Title: mglC (Galactose/methyl galactoside import permease protein MglC), Escherichia coli

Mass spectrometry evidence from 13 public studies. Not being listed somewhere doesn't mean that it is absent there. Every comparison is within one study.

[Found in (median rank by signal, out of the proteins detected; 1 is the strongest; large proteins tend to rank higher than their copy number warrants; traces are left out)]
biofilm	no. 1100 of 2400 (1 study)
cultured cells	no. 1200 of 2000 (11 studies, middle half 1100 to 1400)

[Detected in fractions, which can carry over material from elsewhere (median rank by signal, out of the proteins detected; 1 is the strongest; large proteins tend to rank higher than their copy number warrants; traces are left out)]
cultured cells, insoluble fraction	no. 390 of 1900 (1 study)

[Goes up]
Escherichia coli BW25113 total proteome; combined ettA, uup, yheS and ybiT deletion vs wild type: 2.1x (n=2)

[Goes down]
Escherichia coli ATCC 25922 grown to early stationary phase in Mueller-Hinton broth; nitroxoline-resistant mutant M7 vs wild type: 2x (n=4)